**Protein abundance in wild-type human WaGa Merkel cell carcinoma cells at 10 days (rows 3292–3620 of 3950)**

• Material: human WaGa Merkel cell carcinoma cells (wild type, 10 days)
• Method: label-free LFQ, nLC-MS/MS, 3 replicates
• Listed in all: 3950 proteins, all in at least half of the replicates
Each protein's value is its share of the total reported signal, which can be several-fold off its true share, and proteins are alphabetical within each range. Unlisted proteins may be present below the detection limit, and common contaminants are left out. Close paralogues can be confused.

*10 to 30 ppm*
gene,protein_name
ANKRD17,Ankyrin repeat domain-containing protein 17
ARFGAP3,ADP-ribosylation factor GTPase-activating protein 3
ARHGEF7,Rho guanine nucleotide exchange factor 7
ARL2BP,ADP-ribosylation factor-like protein 2-binding protein
ARMCX3,Armadillo repeat-containing X-linked protein 3
AUH,"Methylglutaconyl-CoA hydratase, mitochondrial"
CACNB3/CACNB4/CACNB1/…,Voltage-dependent L-type calcium channel subunit beta-3
CADM3,Cell adhesion molecule 3
CBR4,3-oxoacyl-[acyl-carrier-protein] reductase
CCDC9,Coiled-coil domain-containing protein 9
CCNH,Cyclin-H
CD59,CD59 glycoprotein
CDC23,Cell division cycle protein 23 homolog
CDC34,Ubiquitin-conjugating enzyme E2 R1
CDK12,Cyclin-dependent kinase 12
CDKN2AIPNL,CDKN2AIP N-terminal-like protein
CEP41,Centrosomal protein of 41 kDa
CFAP298,Cilia- and flagella-associated protein 298
CHD7,Chromodomain-helicase-DNA-binding protein 7
CHMP2A,Charged multivesicular body protein 2a
CHRAC1,Chromatin accessibility complex protein 1
CLPTM1,Putative lipid scramblase CLPTM1
CYP7B1,Cytochrome P450 7B1
DOHH,Deoxyhypusine hydroxylase
EIF1B,Eukaryotic translation initiation factor 1b
ELOA,Elongin-A
EML1,Echinoderm microtubule-associated protein-like 1
ENTPD5,Nucleoside diphosphate phosphatase ENTPD5
EPN1,Epsin-1
EXOC1,Exocyst complex component 1
FAM98A,Protein FAM98A
GALNS,N-acetylgalactosamine-6-sulfatase
GNB4,Guanine nucleotide-binding protein subunit beta-4
GPR89B/GPR89A,Golgi pH regulator B
GSTK1,Glutathione S-transferase kappa 1
HAUS5,HAUS augmin-like complex subunit 5
HDDC2,5'-deoxynucleotidase HDDC2
HIRIP3,HIRA-interacting protein 3
HTATIP2,Protein HTATIP2
IDH3G,"Isocitrate dehydrogenase [NAD] subunit gamma, mitochondrial"
INTS13,Integrator complex subunit 13
ITFG1,T-cell immunomodulatory protein
LAGE3,EKC/KEOPS complex subunit LAGE3
LENG8,Leukocyte receptor cluster member 8
MAEA,E3 ubiquitin-protein transferase MAEA
MAN1A2,"Mannosyl-oligosaccharide 1,2-alpha-mannosidase IB"
MED15,Mediator of RNA polymerase II transcription subunit 15
MICAL1,[F-actin]-monooxygenase MICAL1
MMTAG2,Multiple myeloma tumor-associated protein 2
MRPL14,Large ribosomal subunit protein uL14m
MRPL19,Large ribosomal subunit protein bL19m
MRPS28,Small ribosomal subunit protein bS1m
NAA30,N-alpha-acetyltransferase 30
NAA35,"N-alpha-acetyltransferase 35, NatC auxiliary subunit"
NCAPH2,Condensin-2 complex subunit H2
NFASC,Neurofascin
NIP7,60S ribosome subunit biogenesis protein NIP7 homolog
NOP16,Nucleolar protein 16
NOVA2,RNA-binding protein Nova-2
NR2F6,Nuclear receptor subfamily 2 group F member 6
ORMDL1/ORMDL2,ORM1-like protein 1
PAAF1,Proteasomal ATPase-associated factor 1
PAK4,Serine/threonine-protein kinase PAK 4
PATL1,Protein PAT1 homolog 1
PCYOX1L,Prenylcysteine oxidase 1-like
PDK1,"[Pyruvate dehydrogenase (acetyl-transferring)] kinase isozyme 1, mitochondrial"
PMS2,Mismatch repair endonuclease PMS2
POLR2L,"DNA-directed RNA polymerases I, II, and III subunit RPABC5"
PPCS,Phosphopantothenate--cysteine ligase
RANBP10,Ran-binding protein 10
RANBP6,Ran-binding protein 6
RASA4/RASA4B,Ras GTPase-activating protein 4
RBM15B,Putative RNA-binding protein 15B
RGS10,Regulator of G-protein signaling 10
RPP38,Ribonuclease P protein subunit p38
RSU1,Ras suppressor protein 1
SAMD4B,Protein Smaug homolog 2
SEPSECS,O-phosphoseryl-tRNA(Sec) selenium transferase
SIRT1,NAD-dependent protein deacetylase sirtuin-1
SLC35E1,Solute carrier family 35 member E1
SLC7A4,Cationic amino acid transporter 4
SMG8,Nonsense-mediated mRNA decay factor SMG8
SOX2,Transcription factor SOX-2
SPIN1,Spindlin-1
SPINT2,Kunitz-type protease inhibitor 2
STAMBP,STAM-binding protein
SUDS3,Sin3 histone deacetylase corepressor complex component SDS3
TAB1,TGF-beta-activated kinase 1 and MAP3K7-binding protein 1
TBC1D5,TBC1 domain family member 5
TBL3,Transducin beta-like protein 3
TIMM8B,Mitochondrial import inner membrane translocase subunit Tim8 B
TMEM41A,Transmembrane protein 41A
TOP2A,DNA topoisomerase 2-alpha
TRMT10A,tRNA methyltransferase 10 homolog A
TSPAN6,Tetraspanin-6
UBE2G1,Ubiquitin-conjugating enzyme E2 G1
UFSP2,Ufm1-specific protease 2
UTP14A,U3 small nucleolar RNA-associated protein 14 homolog A
VIPAS39,Spermatogenesis-defective protein 39 homolog
VPS37C,Vacuolar protein sorting-associated protein 37C
WDR13,WD repeat-containing protein 13
WDR43,WD repeat-containing protein 43
WDR91,WD repeat-containing protein 91
YEATS4,YEATS domain-containing protein 4
ZDHHC13,Palmitoyltransferase ZDHHC13
ZNF622,Cytoplasmic 60S subunit biogenesis factor ZNF622
ZNF706,Zinc finger protein 706

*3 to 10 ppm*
gene,name
AAR2,Protein AAR2 homolog
AARS2,"Alanine--tRNA ligase, mitochondrial"
AATF,Protein AATF
ABCF3,ATP-binding cassette sub-family F member 3
ABR,Active breakpoint cluster region-related protein
ACAP2,"Arf-GAP with coiled-coil, ANK repeat and PH domain-containing protein 2"
ADPGK,ADP-dependent glucokinase
AFG2A,ATPase family gene 2 protein homolog A
AGPAT1,1-acyl-sn-glycerol-3-phosphate acyltransferase alpha
AGPAT2,1-acyl-sn-glycerol-3-phosphate acyltransferase beta
AP1G2,AP-1 complex subunit gamma-like 2
ARAF,Serine/threonine-protein kinase A-Raf
ARAP1,"Arf-GAP with Rho-GAP domain, ANK repeat and PH domain-containing protein 1"
ARID4B,AT-rich interactive domain-containing protein 4B
ARK2N,Protein ARK2N
ATF7IP,Activating transcription factor 7-interacting protein 1
ATG9A,Autophagy-related protein 9A
ATP2B3,Plasma membrane calcium-transporting ATPase 3
ATRX,Transcriptional regulator ATRX
C17orf75,Protein Njmu-R1
C5orf22,UPF0489 protein C5orf22
CADM1,Cell adhesion molecule 1
CAMK2G,Calcium/calmodulin-dependent protein kinase type II subunit gamma
CBFA2T2,Protein CBFA2T2
CCDC25,Coiled-coil domain-containing protein 25
CDC42BPG,Serine/threonine-protein kinase MRCK gamma
CHCHD4,Mitochondrial intermembrane space import and assembly protein 40
CHCHD6,MICOS complex subunit MIC25
CIAO1,Probable cytosolic iron-sulfur protein assembly protein CIAO1
CIAO2A,Cytosolic iron-sulfur assembly component 2A
COG5,Conserved oligomeric Golgi complex subunit 5
COG8,Conserved oligomeric Golgi complex subunit 8
COIL,Coilin
COMMD8,COMM domain-containing protein 8
COPS7A,COP9 signalosome complex subunit 7a
COQ3,"Ubiquinone biosynthesis O-methyltransferase, mitochondrial"
COQ9,"Ubiquinone biosynthesis protein COQ9, mitochondrial"
COX15,Heme A synthase COX15
COX17,Cytochrome c oxidase copper chaperone
CPLX2,Complexin-2
CRBN,Protein cereblon
CRIPT,Cysteine-rich PDZ-binding protein
CRYBG3,Very large A-kinase anchor protein
CTDP1,RNA polymerase II subunit A C-terminal domain phosphatase
CWC22,Pre-mRNA-splicing factor CWC22 homolog
DCTN6,Dynactin subunit 6
DDA1,DET1- and DDB1-associated protein 1
DDX55,ATP-dependent RNA helicase DDX55
DDX59,Probable ATP-dependent RNA helicase DDX59
DHX35,Probable ATP-dependent RNA helicase DHX35
DHX57,Putative ATP-dependent RNA helicase DHX57
DICER1,Endoribonuclease Dicer
DMXL2,DmX-like protein 2
DOP1B,Protein DOP1B
ELP2,Elongator complex protein 2
EMC10,ER membrane protein complex subunit 10
ENGASE,Cytosolic endo-beta-N-acetylglucosaminidase
ENOX2,Ecto-NOX disulfide-thiol exchanger 2
ERCC2,General transcription and DNA repair factor IIH helicase subunit XPD
ERGIC3,Endoplasmic reticulum-Golgi intermediate compartment protein 3
ERLEC1,Endoplasmic reticulum lectin 1
FADS2,Acyl-CoA 6-desaturase
FAM114A2,Protein FAM114A2
FDX1,"Adrenodoxin, mitochondrial"
FOXRED1,FAD-dependent oxidoreductase domain-containing protein 1
GATAD2A,Transcriptional repressor p66-alpha
GCC2,GRIP and coiled-coil domain-containing protein 2
GCFC2,Intron Large complex component GCFC2
GDE1,Glycerophosphodiester phosphodiesterase 1
GFM2,"Ribosome-releasing factor 2, mitochondrial"
GLA,Alpha-galactosidase A
GLTP,Glycolipid transfer protein
GNE,Bifunctional UDP-N-acetylglucosamine 2-epimerase/N-acetylmannosamine kinase
GNPNAT1,Glucosamine 6-phosphate N-acetyltransferase
GPATCH11,G patch domain-containing protein 11
GPSM1,G-protein-signaling modulator 1
GPX2,Glutathione peroxidase 2
GSK3B,Glycogen synthase kinase-3 beta
GTF2E1,General transcription factor IIE subunit 1
HEBP1,Heme-binding protein 1
HID1,Protein HID1
HIRA,Protein HIRA
HSBP1,Heat shock factor-binding protein 1
HYCC1,Hyccin
INTS11,Integrator complex subunit 11
IPO13,Importin-13
KATNB1,Katanin p80 WD40 repeat-containing subunit B1
KIFBP,KIF-binding protein
LARP1B,La-related protein 1B
LMBRD2,G-protein coupled receptor-associated protein LMBRD2
LSM1,U6 snRNA-associated Sm-like protein LSm1
MAP4K4/MINK1,Mitogen-activated protein kinase kinase kinase kinase 4
MAPK13,Mitogen-activated protein kinase 13
MB,Myoglobin
MBNL2,Muscleblind-like protein 2
MDK,Midkine
MECR,"Enoyl-[acyl-carrier-protein] reductase, mitochondrial"
MED10,Mediator of RNA polymerase II transcription subunit 10
MED16,Mediator of RNA polymerase II transcription subunit 16
MED30,Mediator of RNA polymerase II transcription subunit 30
METTL13,eEF1A lysine and N-terminal methyltransferase
METTL14,N(6)-adenosine-methyltransferase non-catalytic subunit METTL14
MICOS13,MICOS complex subunit MIC13
MIDEAS,Mitotic deacetylase-associated SANT domain protein
MLST8,Target of rapamycin complex subunit LST8
MMP14,Matrix metalloproteinase-14
MPG,DNA-3-methyladenine glycosylase
MRPL16,Large ribosomal subunit protein uL16m
MRPL17,Large ribosomal subunit protein bL17m
MRPL21,Large ribosomal subunit protein bL21m
MRPL22,Large ribosomal subunit protein uL22m
MRPL28,Large ribosomal subunit protein bL28m
MRPL35,Large ribosomal subunit protein bL35m
MRPL50,Large ribosomal subunit protein mL50
MRPS30,Large ribosomal subunit protein mL65
MT-ND4,NADH-ubiquinone oxidoreductase chain 4
MTMR9,Myotubularin-related protein 9
MVP,Major vault protein
MYL6B,Myosin light chain 6B
MYO9B,Unconventional myosin-IXb
MYT1,Myelin transcription factor 1
NAA16,"N-alpha-acetyltransferase 16, NatA auxiliary subunit"
NAA20,N-alpha-acetyltransferase 20
NEDD1,Protein NEDD1
NEGR1,Neuronal growth regulator 1
NEMP1,Nuclear envelope integral membrane protein 1
NIT1,Deaminated glutathione amidase
NME3,Nucleoside diphosphate kinase 3
NOB1,RNA-binding protein NOB1
NOP10,H/ACA ribonucleoprotein complex subunit 3
NOP14,Nucleolar protein 14
NRIP2,Nuclear receptor-interacting protein 2
NSL1,Kinetochore-associated protein NSL1 homolog
NT5C,"5'(3')-deoxyribonucleotidase, cytosolic type"
OCRL,Inositol polyphosphate 5-phosphatase OCRL
OSBPL11,Oxysterol-binding protein-related protein 11
PARG,Poly(ADP-ribose) glycohydrolase
PCM1,Pericentriolar material 1 protein
PCOLCE2,Procollagen C-endopeptidase enhancer 2
PEX14,Peroxisomal membrane protein PEX14
PHLDB2,Pleckstrin homology-like domain family B member 2
PI4KB,Phosphatidylinositol 4-kinase beta
PIGG,"GPI ethanolamine phosphate transferase 2, catalytic subunit"
PMF1,Polyamine-modulated factor 1
POLR1E,DNA-directed RNA polymerase I subunit RPA49
POLR3F,DNA-directed RNA polymerase III subunit RPC6
POP7,Ribonuclease P protein subunit p20
PPFIBP2,Liprin-beta-2
PPIL2,RING-type E3 ubiquitin-protein ligase PPIL2
PRR36,Proline-rich protein 36
PRRC1,Protein PRRC1
PRUNE1,Exopolyphosphatase PRUNE1
PTBP3,Polypyrimidine tract-binding protein 3
PTGFRN,Prostaglandin F2 receptor negative regulator
PTPN2,Tyrosine-protein phosphatase non-receptor type 2
PVR,Poliovirus receptor
QRSL1,"Glutamyl-tRNA(Gln) amidotransferase subunit A, mitochondrial"
QTRT2,Queuine tRNA-ribosyltransferase accessory subunit 2
RAB1A,Ras-related protein Rab-1A
RAB8B,Ras-related protein Rab-8B
RABGAP1,Rab GTPase-activating protein 1
RABGEF1,Rab5 GDP/GTP exchange factor
RBM7,RNA-binding protein 7
RBMXL1,"RNA binding motif protein, X-linked-like-1"
REPIN1,DNA-binding protein REPIN1
RETREG3,Reticulophagy regulator 3
RIOK1,Serine/threonine-protein kinase RIO1
RSBN1L,Lysine-specific demethylase RSBN1L
RTN4RL2,Reticulon-4 receptor-like 2
SCAF1,"Splicing factor, arginine/serine-rich 19"
SEPTIN6,Septin-6
SETDB1,Histone-lysine N-methyltransferase SETDB1
SGTB,Small glutamine-rich tetratricopeptide repeat-containing protein beta
SLC25A20,Mitochondrial carnitine/acylcarnitine carrier protein
SLC27A4,Long-chain fatty acid transport protein 4
SLC7A6,Y+L amino acid transporter 2
SPTBN4,"Spectrin beta chain, non-erythrocytic 4"
SS18L1,Calcium-responsive transactivator
STX16,Syntaxin-16
STX18,Syntaxin-18
SYTL1,Synaptotagmin-like protein 1
TAF10,Transcription initiation factor TFIID subunit 10
TAF12,Transcription initiation factor TFIID subunit 12
TAF4,Transcription initiation factor TFIID subunit 4
TAF7,Transcription initiation factor TFIID subunit 7
TBC1D22B,TBC1 domain family member 22B
TBRG4,FAST kinase domain-containing protein 4
TCAF1,TRPM8 channel-associated factor 1
TDP1,Tyrosyl-DNA phosphodiesterase 1
TFB2M,"Dimethyladenosine transferase 2, mitochondrial"
THUMPD3,tRNA (guanine(6)-N(2))-methyltransferase THUMP3
TM7SF2,Delta(14)-sterol reductase TM7SF2
TMEM126A,Transmembrane protein 126A
TMEM14C,Transmembrane protein 14C
TMEM165,Putative divalent cation/proton antiporter TMEM165
TMEM181,Transmembrane protein 181
TMEM209,Transmembrane protein 209
TMEM222,Transmembrane protein 222
TMEM63C,Osmosensitive cation channel TMEM63C
TOP3A,DNA topoisomerase 3-alpha
TOR2A,Torsin-2A
TPPP3,Tubulin polymerization-promoting protein family member 3
TRAM1,Translocating chain-associated membrane protein 1
TRAPPC6B,Trafficking protein particle complex subunit 6B
TRIP13,Pachytene checkpoint protein 2 homolog
TUT7,Terminal uridylyltransferase 7
UBE2Q1/UBE2Q2,Ubiquitin-conjugating enzyme E2 Q1
UPF3B,Regulator of nonsense transcripts 3B
USF2,Upstream stimulatory factor 2
USP34,Ubiquitin carboxyl-terminal hydrolase 34
UTP25,U3 small nucleolar RNA-associated protein 25 homolog
VAMP7,Vesicle-associated membrane protein 7
VANGL2,Vang-like protein 2
VPS13A,Intermembrane lipid transfer protein VPS13A
WASF2,Actin-binding protein WASF2
WDR7,WD repeat-containing protein 7
WRAP53,Telomerase Cajal body protein 1
YARS2,"Tyrosine--tRNA ligase, mitochondrial"
YPEL5,Protein yippee-like 5
ZNF318,Zinc finger protein 318
ZNF346,Zinc finger protein 346
ZWILCH,Protein zwilch homolog